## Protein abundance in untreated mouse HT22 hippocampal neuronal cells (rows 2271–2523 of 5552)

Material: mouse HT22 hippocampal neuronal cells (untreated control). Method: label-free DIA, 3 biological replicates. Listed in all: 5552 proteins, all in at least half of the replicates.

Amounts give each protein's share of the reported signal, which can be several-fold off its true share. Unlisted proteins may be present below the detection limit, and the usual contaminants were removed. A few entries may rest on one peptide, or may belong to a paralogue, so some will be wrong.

| Gene | Protein name | Share (ppm) |
| --- | --- | --- |
| Adprh | ADP-ribosylhydrolase ARH1 | 32 |
| Acy1 | Aminoacylase-1 | 32 |
| Vps13a | Intermembrane lipid transfer protein VPS13A | 32 |
| Gstt3 | Glutathione S-transferase theta-3 | 32 |
| Galc | Galactocerebrosidase | 32 |
| Dnajc7 | DnaJ homolog subfamily C member 7 | 32 |
| Ncaph2 | Condensin-2 complex subunit H2 | 32 |
| Hdgfl2 | Hepatoma-derived growth factor-related protein 2 | 32 |
| Grb2 | Growth factor receptor-bound protein 2 | 32 |
| Nelfcd | Negative elongation factor D | 32 |
| Slc27a4 | Long-chain fatty acid transport protein 4 | 32 |
| Ndufa3 | NADH dehydrogenase [ubiquinone] 1 alpha subcomplex subunit 3 | 32 |
| Slc1a4 | Neutral amino acid transporter A | 32 |
| Vps4b | Vacuolar protein sorting-associated protein 4B | 32 |
| Dpp7 | Dipeptidyl peptidase 2 | 32 |
| Smap2 | Stromal membrane-associated protein 2 | 32 |
| Slmap | Sarcolemmal membrane-associated protein | 32 |
| Timm10 | Mitochondrial import inner membrane translocase subunit Tim10 | 32 |
| Acbd3 | Golgi resident protein GCP60 | 32 |
| Spc24 | Kinetochore protein Spc24 | 32 |
| Pacsin3 | Protein kinase C and casein kinase II substrate protein 3 | 32 |
| Coro1b | Coronin-1B | 32 |
| Gclc | Glutamate--cysteine ligase catalytic subunit | 32 |
| Ubl5 | Ubiquitin-like protein 5 | 32 |
| Tbc1d10a | TBC1 domain family member 10A | 32 |
| Ripk1 | Receptor-interacting serine/threonine-protein kinase 1 | 32 |
| Snx5 | Sorting nexin-5 | 32 |
| Memo1 | Protein MEMO1 | 32 |
| Sf1 | Splicing factor 1 | 32 |
| Tinagl1 | Tubulointerstitial nephritis antigen-like | 32 |
| Nanp | N-acylneuraminate-9-phosphatase | 32 |
| Prpf3 | U4/U6 small nuclear ribonucleoprotein Prp3 | 32 |
| Cd63 | CD63 antigen | 32 |
| Parl | Presenilin-associated rhomboid-like protein, mitochondrial | 32 |
| Enah | Protein enabled homolog | 32 |
| Mrps6 | Small ribosomal subunit protein bS6m | 32 |
| Tmem256 | Transmembrane protein 256 | 32 |
| Baiap2 | BAR/IMD domain-containing adapter protein 2 | 32 |
| Get4 | Golgi to ER traffic protein 4 homolog | 32 |
| Epm2aip1 | EPM2A-interacting protein 1 | 32 |
| Prkcd | Protein kinase C delta type | 32 |
| Galk2 | N-acetylgalactosamine kinase | 32 |
| Thrap3 | Thyroid hormone receptor-associated protein 3 | 31 |
| Ptpn1 | Tyrosine-protein phosphatase non-receptor type 1 | 31 |
| Cherp | Calcium homeostasis endoplasmic reticulum protein | 31 |
| Ctnnb1 | Catenin beta-1 | 31 |
| Lman2l | VIP36-like protein | 31 |
| Dus3l | tRNA-dihydrouridine(47) synthase [NAD(P)(+)]-like | 31 |
| mt-Nd3 | NADH-ubiquinone oxidoreductase chain 3 | 31 |
| Gipc1 | PDZ domain-containing protein GIPC1 | 31 |
| Zbp1 | Z-DNA-binding protein 1 | 31 |
| Apobec3 | DNA dC->dU-editing enzyme APOBEC-3 | 31 |
| Oasl2 | 2'-5'-oligoadenylate synthase-like protein 2 | 31 |
| Dgke | Diacylglycerol kinase epsilon | 31 |
| Czib | CXXC motif containing zinc binding protein | 31 |
| Eny2 | Transcription and mRNA export factor ENY2 | 31 |
| Col6a1 | Collagen alpha-1(VI) chain | 31 |
| Tbca | Tubulin-specific chaperone A | 31 |
| Pak1ip1 | p21-activated protein kinase-interacting protein 1 | 31 |
| Bacc1 | BPTF-associated chromatin complex component 1 | 31 |
| Usp10 | Ubiquitin carboxyl-terminal hydrolase 10 | 31 |
| Trappc3 | Trafficking protein particle complex subunit 3 | 31 |
| Acp6 | Lysophosphatidic acid phosphatase type 6 | 31 |
| Ppp4r2 | Serine/threonine-protein phosphatase 4 regulatory subunit 2 | 31 |
| Strip1 | Striatin-interacting protein 1 | 31 |
| Cdk5 | Cyclin-dependent kinase 5 | 31 |
| Wdr11 | WD repeat-containing protein 11 | 31 |
| Ado | 2-aminoethanethiol dioxygenase | 31 |
| Fhod1 | FH1/FH2 domain-containing protein 1 | 31 |
| Gtpbp6 | Putative GTP-binding protein 6 | 31 |
| Tjp1 | Tight junction protein 1 | 31 |
| Pfn2 | Profilin-2 | 31 |
| Pigk | GPI-anchor transamidase | 31 |
| Tnip1 | TNFAIP3-interacting protein 1 | 31 |
| Setd7 | Histone-lysine N-methyltransferase SETD7 | 31 |
| LRWD1 | Leucine-rich repeat and WD repeat-containing protein 1 | 31 |
| Hddc2 | 5'-deoxynucleotidase HDDC2 | 31 |
| Tmco1 | Calcium load-activated calcium channel | 31 |
| Atp6v1d | V-type proton ATPase subunit D | 31 |
| Exosc2 | Exosome complex component RRP4 | 31 |
| Lgals9 | Galectin-9 | 31 |
| Pol | Retrovirus-related Pol polyprotein | 31 |
| Polr2b | DNA-directed RNA polymerase II subunit RPB2 | 31 |
| Pogz | Pogo transposable element with ZNF domain | 31 |
| Plekhf1 | Pleckstrin homology domain-containing family F member 1 | 31 |
| Abt1 | Activator of basal transcription 1 | 31 |
| Eif4b | Eukaryotic translation initiation factor 4B | 31 |
| Coa7 | Cytochrome c oxidase assembly factor 7 | 31 |
| Stxbp3 | Syntaxin-binding protein 3 | 31 |
| Tial1 | Nucleolysin TIAR | 31 |
| Cc2d1b | Coiled-coil and C2 domain-containing protein 1B | 31 |
| Ptpn11 | Tyrosine-protein phosphatase non-receptor type 11 | 31 |
| Wdr82 | WD repeat-containing protein 82 | 31 |
| Mrpl24 | Large ribosomal subunit protein uL24m | 31 |
| Sf3b4 | Splicing factor 3B subunit 4 | 31 |
| Rbm14 | RNA-binding protein 14 | 31 |
| Nudt2 | Bis(5'-nucleosyl)-tetraphosphatase [asymmetrical] | 31 |
| Wdr91 | WD repeat-containing protein 91 | 31 |
| Pigu | GPI-anchor transamidase component PIGU | 31 |
| Tap1 | Antigen peptide transporter 1 | 31 |
| Brd4 | Bromodomain-containing protein 4 | 31 |
| Mrpl13 | Large ribosomal subunit protein uL13m | 30 |
| Snx4 | Sorting nexin-4 | 30 |
| Nop10 | H/ACA ribonucleoprotein complex subunit 3 | 30 |
| Fbxo6 | F-box only protein 6 | 30 |
| Cul2 | Cullin-2 | 30 |
| Tcof1 | Treacle protein | 30 |
| Pdk3 | [Pyruvate dehydrogenase (acetyl-transferring)] kinase isozyme 3, mitochondrial | 30 |
| Mrpl47 | Large ribosomal subunit protein uL29m | 30 |
| Tbc1d4 | TBC1 domain family member 4 | 30 |
| Clint1 | Clathrin interactor 1 | 30 |
| Tmem247 | Transmembrane protein 247 | 30 |
| Yars2 | Tyrosine--tRNA ligase, mitochondrial | 30 |
| Thada | tRNA (32-2'-O)-methyltransferase regulator THADA | 30 |
| Mtfmt | Methionyl-tRNA formyltransferase, mitochondrial | 30 |
| Tmem120a | Transmembrane protein 120A | 30 |
| Hsdl2 | Hydroxysteroid dehydrogenase-like protein 2 | 30 |
| Nudcd3 | NudC domain-containing protein 3 | 30 |
| Rbfox2 | RNA binding protein fox-1 homolog 2 | 30 |
| Nudt5 | ADP-sugar pyrophosphatase | 30 |
| Dpy19l1 | Protein C-mannosyl-transferase DPY19L1 | 30 |
| Gdpd5 | Glycerophosphodiester phosphodiesterase domain-containing protein 5 | 30 |
| Smpd2 | Sphingomyelin phosphodiesterase 2 | 30 |
| Ccdc134 | Coiled-coil domain-containing protein 134 | 30 |
| Chrac1 | Chromatin accessibility complex protein 1 | 30 |
| Nudt9 | ADP-ribose pyrophosphatase, mitochondrial | 30 |
| Bpnt1 | 3'(2'),5'-bisphosphate nucleotidase 1 | 30 |
| Clip2 | CAP-Gly domain-containing linker protein 2 | 30 |
| Ttc7a | Tetratricopeptide repeat protein 7A | 30 |
| Gxylt2 | Glucoside xylosyltransferase 2 | 30 |
| Slc12a4 | Solute carrier family 12 member 4 | 30 |
| Cybc1 | Cytochrome b-245 chaperone 1 | 30 |
| Prune1 | Exopolyphosphatase PRUNE1 | 30 |
| Stag2 | Cohesin subunit SA-2 | 30 |
| Pofut1 | GDP-fucose protein O-fucosyltransferase 1 | 30 |
| Twf2 | Twinfilin-2 | 30 |
| Ly75 | Lymphocyte antigen 75 | 30 |
| Rif1 | Telomere-associated protein RIF1 | 30 |
| Dglucy | D-glutamate cyclase, mitochondrial | 30 |
| Pin1 | Peptidyl-prolyl cis-trans isomerase NIMA-interacting 1 | 30 |
| Spag5 | Sperm-associated antigen 5 | 29 |
| Slc44a2 | Choline transporter-like protein 2 | 29 |
| Wtap | Pre-mRNA-splicing regulator WTAP | 29 |
| Bzw2 | eIF5-mimic protein 1 | 29 |
| Hmox1 | Heme oxygenase 1 | 29 |
| Itpr1 | Inositol 1,4,5-trisphosphate-gated calcium channel ITPR1 | 29 |
| Trappc2l | Trafficking protein particle complex subunit 2-like protein | 29 |
| Hccs | Holocytochrome c-type synthase | 29 |
| Nt5dc3 | 5'-nucleotidase domain-containing protein 3 | 29 |
| Isoc1 | Isochorismatase domain-containing protein 1 | 29 |
| Babam1 | BRISC and BRCA1-A complex member 1 | 29 |
| Armc10 | Armadillo repeat-containing protein 10 | 29 |
| Hmox2 | Heme oxygenase 2 | 29 |
| Edf1 | Endothelial differentiation-related factor 1 | 29 |
| Naa30 | N-alpha-acetyltransferase 30 | 29 |
| Scrn2 | Secernin-2 | 29 |
| Tmem65 | Transmembrane protein 65 | 29 |
| Eif2b2 | Translation initiation factor eIF2B subunit beta | 29 |
| Mrrf | Ribosome-recycling factor, mitochondrial | 29 |
| Lsm14a | Protein LSM14 homolog A | 29 |
| Metap1 | Methionine aminopeptidase 1 | 29 |
| Ssbp3 | Single-stranded DNA-binding protein 3 | 29 |
| Msi2 | RNA-binding protein Musashi homolog 2 | 29 |
| Strn | Striatin | 29 |
| Cul5 | Cullin-5 | 29 |
| Haus8 | HAUS augmin-like complex subunit 8 | 29 |
| Wnk2 | Serine/threonine-protein kinase WNK2 | 29 |
| Lars2 | Probable leucine--tRNA ligase, mitochondrial | 29 |
| Hint2 | Adenosine 5'-monophosphoramidase HINT2 | 29 |
| Pum1 | Pumilio homolog 1 | 29 |
| Enoph1 | Enolase-phosphatase E1 | 29 |
| Ddhd2 | Triacylglycerol hydrolase DDHD2 | 29 |
| Ap3m1 | AP-3 complex subunit mu-1 | 29 |
| Slc38a2 | Sodium-coupled neutral amino acid symporter 2 | 29 |
| Armc8 | Armadillo repeat-containing protein 8 | 29 |
| Micu2 | Calcium uptake protein 2, mitochondrial | 29 |
| Kalrn | Kalirin | 29 |
| Senp3 | Sentrin-specific protease 3 | 29 |
| Cdc23 | Cell division cycle protein 23 homolog | 29 |
| Scamp1 | Secretory carrier-associated membrane protein 1 | 29 |
| Aco1 | Cytoplasmic aconitate hydratase | 29 |
| Abhd10 | Palmitoyl-protein thioesterase ABHD10, mitochondrial | 29 |
| Cpq | Carboxypeptidase Q | 29 |
| Pcyox1l | Prenylcysteine oxidase 1-like | 29 |
| Rrp9 | U3 small nucleolar RNA-interacting protein 2 | 29 |
| Ndufaf2 | NADH dehydrogenase [ubiquinone] 1 alpha subcomplex assembly factor 2 | 29 |
| Slk | STE20-like serine/threonine-protein kinase | 29 |
| Arpc5l | Actin-related protein 2/3 complex subunit 5-like protein | 29 |
| Drap1 | Dr1-associated corepressor | 28 |
| Mxra7 | Matrix-remodeling-associated protein 7 | 28 |
| Cep164 | Centrosomal protein of 164 kDa | 28 |
| Cdca8 | Borealin | 28 |
| Vps4a | Vacuolar protein sorting-associated protein 4A | 28 |
| Ccdc90b | Coiled-coil domain-containing protein 90B, mitochondrial | 28 |
| Prkaa1 | 5'-AMP-activated protein kinase catalytic subunit alpha-1 | 28 |
| Mmp2 | 72 kDa type IV collagenase | 28 |
| Pals2 | Protein PALS2 | 28 |
| Polr2h | DNA-directed RNA polymerases I, II, and III subunit RPABC3 | 28 |
| Vti1b | Vesicle transport through interaction with t-SNAREs homolog 1B | 28 |
| Nup98 | Nuclear pore complex protein Nup98-Nup96 | 28 |
| Stn1 | CST complex subunit STN1 | 28 |
| Myo5a | Unconventional myosin-Va | 28 |
| Fn3krp | Ketosamine-3-kinase | 28 |
| Dip2a | Disco-interacting protein 2 homolog A | 28 |
| Mrpl55 | Large ribosomal subunit protein mL55 | 28 |
| Akr7a2 | Aflatoxin B1 aldehyde reductase member 2 | 28 |
| Rad50 | DNA repair protein RAD50 | 28 |
| Alcam | CD166 antigen | 28 |
| Trim47 | E3 ubiquitin-protein ligase TRIM47 | 28 |
| Pik3c3 | Phosphatidylinositol 3-kinase catalytic subunit type 3 | 28 |
| G3bp2 | Ras GTPase-activating protein-binding protein 2 | 28 |
| Mvb12a | Multivesicular body subunit 12A | 28 |
| Taco1 | Translational activator of cytochrome c oxidase 1 | 28 |
| Nup37 | Nucleoporin Nup37 | 28 |
| Pus7 | Pseudouridylate synthase 7 homolog | 28 |
| Brd3 | Bromodomain-containing protein 3 | 28 |
| Wdhd1 | WD repeat and HMG-box DNA-binding protein 1 | 28 |
| Luc7l | Putative RNA-binding protein Luc7-like 1 | 28 |
| Trmt1 | tRNA (guanine(26)-N(2))-dimethyltransferase | 28 |
| Npr2 | Atrial natriuretic peptide receptor 2 | 28 |
| Pik3r1 | Phosphatidylinositol 3-kinase regulatory subunit alpha | 28 |
| Rps6ka4 | Ribosomal protein S6 kinase alpha-4 | 28 |
| Snx17 | Sorting nexin-17 | 28 |
| Cirbp | Cold-inducible RNA-binding protein | 28 |
| Lamtor1 | Ragulator complex protein LAMTOR1 | 28 |
| Snx27 | Sorting nexin-27 | 28 |
| Dimt1 | Dimethyladenosine transferase | 28 |
| Ppp2cb | Serine/threonine-protein phosphatase 2A catalytic subunit beta isoform | 28 |
| Iscu | Iron-sulfur cluster assembly enzyme ISCU | 28 |
| Ccdc51 | Mitochondrial potassium channel | 28 |
| Myo1e | Unconventional myosin-Ie | 28 |
| Emb | Embigin | 28 |
| Tcerg1 | Transcription elongation regulator 1 | 28 |
| Polr2a | DNA-directed RNA polymerase II subunit RPB1 | 28 |
| F3 | Tissue factor | 28 |
| Bet1 | BET1 homolog | 28 |
| Cc2d1a | Coiled-coil and C2 domain-containing protein 1A | 28 |
| Bcl7c | B-cell CLL/lymphoma 7 protein family member C | 28 |
| Bcat2 | Branched-chain-amino-acid aminotransferase, mitochondrial | 28 |
| Eps15l1 | Epidermal growth factor receptor substrate 15-like 1 | 28 |
| Mmgt1 | ER membrane protein complex subunit 5 | 28 |
| Nle1 | Notchless protein homolog 1 | 28 |
| Mrpl1 | Large ribosomal subunit protein uL1m | 28 |
| Ogfod3 | 2-oxoglutarate and iron-dependent oxygenase domain-containing protein 3 | 28 |
| Lmnb2 | Lamin-B2 | 28 |
| Bcar1 | Breast cancer anti-estrogen resistance protein 1 | 28 |
| Pdk1 | [Pyruvate dehydrogenase (acetyl-transferring)] kinase isozyme 1, mitochondrial | 28 |
| Adissp | Adipose-secreted signaling protein | 28 |
| Atg7 | Ubiquitin-like modifier-activating enzyme ATG7 | 28 |
| Kif14 | Kinesin-like protein KIF14 | 28 |
| Kdm2a | Lysine-specific demethylase 2A | 28 |
| Mras | Ras-related protein M-Ras | 28 |
| Cep104 | Centrosomal protein of 104 kDa | 28 |